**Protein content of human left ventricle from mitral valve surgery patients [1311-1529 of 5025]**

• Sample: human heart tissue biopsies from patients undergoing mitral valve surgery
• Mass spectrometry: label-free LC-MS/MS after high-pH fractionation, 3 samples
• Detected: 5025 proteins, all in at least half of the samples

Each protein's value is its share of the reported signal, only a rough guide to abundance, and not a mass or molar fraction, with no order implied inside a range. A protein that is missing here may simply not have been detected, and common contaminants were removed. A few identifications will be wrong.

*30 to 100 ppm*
Iron-sulfur clusters transporter ABCB7, mitochondrial (ABCB7); Serine--tRNA ligase, mitochondrial (AC011455.3); AC141272.1; AC233755.2; Acyl-CoA dehydrogenase family member 10 (ACAD10); ATP-citrate synthase (ACLY); Low molecular weight phosphotyrosine protein phosphatase (ACP1); Actin-related protein 2 (ACTR2); Gamma-adducin (ADD3); Alcohol dehydrogenase 1C (ADH1C); adenosine kinase (ADK); Adenylosuccinate lyase (ADSL); Agrin (AGRN); A-kinase anchor protein 1, mitochondrial (AKAP1); Ankyrin-1 (ANK1); AP-2 complex subunit mu (AP2M1); Adipocyte plasma membrane-associated protein (APMAP); DCC-interacting protein 13-alpha (APPL1).
ADP-ribosylation factor 3 (ARF3); Armadillo repeat-containing protein 1 (ARMC1); Actin-related protein 2/3 complex subunit 1B (ARPC1B); Probable bifunctional dTTP/UTP pyrophosphatase/methyltransferase protein (ASMTL); Aspartyl/asparaginyl beta-hydroxylase (ASPH); ATP synthase F(0) complex subunit f, mitochondrial (ATP5MF); ATP synthase mitochondrial F1 complex assembly factor 2 (ATPAF2); Transcription factor BTF3 (BTF3); Complement C5 (C5); Complement component C7 (C7); Mitochondrial potassium channel (CCDC51); Charged multivesicular body protein 4b (CHMP4B); Tetranectin (CLEC3B); Calmegin (CLGN); Collagen alpha-1(XVIII) chain (COL18A1); Coatomer subunit gamma-1 (COPG1); COP9 signalosome complex subunit 3 (COPS3); Cytochrome c oxidase subunit 6A1, mitochondrial (COX6A1).
Cytochrome c oxidase subunit 7A2-like, mitochondrial (COX7A2L); Serine/threonine-protein phosphatase CPPED1 (CPPED1); Crooked neck-like protein 1 (CRNKL1); Casein kinase II subunit alpha (CSNK2A1); C-terminal-binding protein 1 (CTBP1); Drebrin-like protein (DBNL); ATP-dependent RNA helicase DDX19A (DDX19A); ATP synthase subunit s, mitochondrial (DMAC2L); DnaJ homolog subfamily A member 3, mitochondrial (DNAJA3); dystonin (DST); Cytoplasmic dynein 1 light intermediate chain 2 (DYNC1LI2); Dynein light chain roadblock-type 1 (DYNLRB1); Nondiscriminating glutamyl-tRNA synthetase EARS2, mitochondrial (EARS2); Evolutionarily conserved signaling intermediate in Toll pathway, mitochondrial (ECSIT); Endothelial differentiation-related factor 1 (EDF1); EGF-containing fibulin-like extracellular matrix protein 1 (EFEMP1); Eukaryotic translation initiation factor 3 subunit B (EIF3B); Eukaryotic translation initiation factor 3 subunit C (EIF3C/EIF3CL).
Eukaryotic translation initiation factor 3 subunit G (EIF3G); Eukaryotic initiation factor 4A-I (EIF4A1); Echinoderm microtubule-associated protein-like 1 (EML1); Mammalian ependymin-related protein 1 (EPDR1); Epoxide hydrolase 1 (EPHX1); Epsin-1 (EPN1); Epidermal growth factor receptor substrate 15-like 1 (EPS15L1); ER lipid raft associated 2 (ERLIN2); Fumarylacetoacetase (FAH); Protein FAM136A (FAM136A); Phenylalanine--tRNA ligase alpha subunit (FARSA); Fibulin-5 (FBLN5); Bis(5'-adenosyl)-triphosphatase (FHIT); FK506 binding protein 2, 13kDa (FKBP2); Peptidyl-prolyl cis-trans isomerase FKBP4 (FKBP4); Far upstream element-binding protein 1 (FUBP1); Galactokinase (GALK1); ATPase GET3 (GET3).
Guanine nucleotide-binding protein G(o) subunit alpha (GNAO1); Glypican-1 (GPC1); Transmembrane glycoprotein NMB (GPNMB); COP9 signalosome complex subunit 1 (GPS1); Glutathione S-transferase Mu 1 (GSTM1); glutathione S-transferase zeta 1 (GSTZ1); Histone H1.10 (H1-10); Histone H2B type 1-B (H2BC3/H2BC17/H2BC21/…); Vigilin (HDLBP); Heme-binding protein 1 (HEBP1); High mobility group protein B2 (HMGB2); Heterogeneous nuclear ribonucleoprotein D-like (HNRNPDL); Heterogeneous nuclear ribonucleoprotein R (HNRNPR); Heat shock protein beta-8 (HSPB8); Isoleucine--tRNA ligase, cytoplasmic (IARS1); Importin-5 (IPO5); Integrin alpha-1 (ITGA1); Integrin alpha-IIb (ITGA2B).
Integrin alpha-6 (ITGA6); KH domain-containing, RNA-binding, signal transduction-associated protein 1 (KHDRBS1); Far upstream element-binding protein 2 (KHSRP); Kinesin light chain 1 (KLC1); Ragulator complex protein LAMTOR1 (LAMTOR1); Ragulator complex protein LAMTOR3 (LAMTOR3); Leucine--tRNA ligase, cytoplasmic (LARS1); Lamin-B1 (LMNB1); Leiomodin-1 (LMOD1); Leiomodin-2 (LMOD2); Prolow-density lipoprotein receptor-related protein 1 (LRP1); Acyl-protein thioesterase 2 (LYPLA2); LYR motif containing 4 (LYRM4); Complex III assembly factor LYRM7 (LYRM7); Core histone macro-H2A.1 (MACROH2A1); Dual specificity mitogen-activated protein kinase kinase 2 (MAP2K2); Mitogen-activated protein kinase 14 (MAPK14); Microtubule-associated protein RP/EB family member 1 (MAPRE1).
Methionine adenosyltransferase 2 subunit beta (MAT2B); Methyl-CpG-binding protein 2 (MECP2); Microfibril-associated glycoprotein 4 (MFAP4); monoglyceride lipase (MGLL); Malectin (MLEC); Corrinoid adenosyltransferase MMAB (MMAB); Large ribosomal subunit protein uL1m (MRPL1); Large ribosomal subunit protein uL15m (MRPL15); Large ribosomal subunit protein uL3m (MRPL3); Large ribosomal subunit protein mL39 (MRPL39); Small ribosomal subunit protein mS40 (MRPS18B); Small ribosomal subunit protein mS23 (MRPS23); Small ribosomal subunit protein mS27 (MRPS27); mitochondrial ribosomal protein S34 (MRPS34); Small ribosomal subunit protein mS35 (MRPS35); Small ribosomal subunit protein uS7m (MRPS7); Methionine-R-sulfoxide reductase B3 (MSRB3); ATP synthase F(0) complex subunit a (MT-ATP6).
myosin, heavy chain 14, non-muscle (MYH14); NEDD8-activating enzyme E1 regulatory subunit (NAE1); Protein NDRG1 (NDRG1); NADH dehydrogenase [ubiquinone] 1 alpha subcomplex subunit 1 (NDUFA1); NADH dehydrogenase [ubiquinone] 1 alpha subcomplex assembly factor 2 (NDUFAF2); NADH dehydrogenase [ubiquinone] 1 alpha subcomplex assembly factor 4 (NDUFAF4); Serine/threonine-protein kinase Nek7 (NEK7); Na(+)/H(+) exchange regulatory cofactor NHE-RF2 (NHERF2); Vesicle-fusing ATPase (NSF); 5'(3')-deoxyribonucleotidase, cytosolic type (NT5C); Nucleobindin-2 (NUCB2); Polyadenylate-binding protein 1 (PABPC1/PABPC3); peptidylglycine alpha-amidating monooxygenase (PAM); 28 kDa heat- and acid-stable phosphoprotein (PDAP1); Astrocytic phosphoprotein PEA-15 (PEA15); Phospholipase A-2-activating protein (PLAA); GDP-fucose protein O-fucosyltransferase 1 (POFUT1); Protein phosphatase 1 regulatory subunit 12A (PPP1R12A).
Peroxiredoxin-4 (PRDX4); 5'-AMP-activated protein kinase subunit gamma-2 (PRKAG2); Protein arginine N-methyltransferase 5 (PRMT5); Peroxiredoxin-like 2A (PRXL2A); 26S proteasome non-ATPase regulatory subunit 6 (PSMD6); 26S proteasome non-ATPase regulatory subunit 9 (PSMD9); Polypyrimidine tract-binding protein 1 (PTBP1); Prostaglandin reductase 3 (PTGR3); Serine/threonine-protein phosphatase 2A activator (PTPA); RAB12, member RAS oncogene family (RAB12); Ras-related protein Rab-18 (RAB18); UV excision repair protein RAD23 homolog A (RAD23A); Retinol-binding protein 4 (RBP4); Transforming protein RhoA (RHOA); ribosomal protein L10 (RPL10); ribosomal protein L17 (RPL17); Large ribosomal subunit protein eL22 (RPL22); Large ribosomal subunit protein uL23 (RPL23A).
Large ribosomal subunit protein eL29 (RPL29); Large ribosomal subunit protein uL3 (RPL3); Large ribosomal subunit protein eL31 (RPL31); Large ribosomal subunit protein eL36 (RPL36); RPS10-NUDT3 readthrough (RPS10-NUDT3); Small ribosomal subunit protein uS8 (RPS15A); Small ribosomal subunit protein uS9 (RPS16); Small ribosomal subunit protein uS13 (RPS18); Small ribosomal subunit protein eS21 (RPS21); Small ribosomal subunit protein eS28 (RPS28); sacsin molecular chaperone (SACS); Deoxynucleoside triphosphate triphosphohydrolase SAMHD1 (SAMHD1); Secernin-2 (SCRN2); Protein transport protein Sec23A (SEC23A); Septin-10 (SEPTIN10); Heparin cofactor 2 (SERPIND1); Alpha-2-antiplasmin (SERPINF2); Protein SET (SET/SETSIP).
Small glutamine-rich tetratricopeptide repeat-containing protein alpha (SGTA); SH3 domain-containing kinase-binding protein 1 (SH3KBP1); Long-chain fatty acid transport protein 1 (SLC27A1); STE20-like serine/threonine-protein kinase (SLK); Spermine synthase (SMS); Sorting nexin-1 (SNX1); Sorting nexin-2 (SNX2); Sorting nexin-5 (SNX5); Sorting nexin-6 (SNX6); SPRY domain-containing protein 4 (SPRYD4); Signal recognition particle 9 kDa protein (SRP9); Syntaxin-binding protein 3 (STXBP3); Extracellular sulfatase Sulf-1 (SULF1); Small ubiquitin-related modifier 2 (SUMO2); Synaptopodin-2 (SYNPO2); Tubulin-folding cofactor B (TBCB); Protein TFG (TFG); Mitochondrial import inner membrane translocase subunit TIM50 (TIMM50).
translocase of inner mitochondrial membrane 8 homolog B (yeast) (TIMM8B); Mitochondrial import inner membrane translocase subunit Tim9 (TIMM9); Complex I assembly factor TIMMDC1, mitochondrial (TIMMDC1); Tight junction-associated protein 1 (TJAP1); Transmembrane protein 126A (TMEM126A); Transmembrane protein 143 (TMEM143); Troponin I, slow skeletal muscle (TNNI1); Mitochondrial import receptor subunit TOM20 homolog (TOMM20); Elongation factor Ts, mitochondrial (TSFM); Tubulin alpha-1A chain (TUBA1A); Thymidine phosphorylase (TYMP); Uveal autoantigen with coiled-coil domains and ankyrin repeats (UACA); NEDD8-activating enzyme E1 catalytic subunit (UBA3); Ubiquitin-like modifier-activating enzyme 6 (UBA6); NEDD8-conjugating enzyme Ubc12 (UBE2M); UBX domain-containing protein 1 (UBXN1); E3 UFM1-protein ligase 1 (UFL1); Cytochrome b-c1 complex subunit 9 (UQCR10).
Vasodilator-stimulated phosphoprotein (VASP); Synaptic vesicle membrane protein VAT-1 homolog (VAT1); vacuolar protein sorting 29 homolog (S. cerevisiae) (VPS29).